== Ubiquitin conjugating enzyme E2 Q1 (UBE2Q1), Bos taurus [E1BIE5] ==

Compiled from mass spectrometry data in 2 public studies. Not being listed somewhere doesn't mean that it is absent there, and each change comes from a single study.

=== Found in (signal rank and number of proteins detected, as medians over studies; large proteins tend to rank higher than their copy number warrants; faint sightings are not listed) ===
- granulosa cells	rank 1400 of 4100 (1 study)
- MDBK cells	rank 2100 of 3100 (1 study)
- MDBK cells (Bos taurus with Caprine alphaherpesvirus 1)	rank 2200 of 3100 (1 study)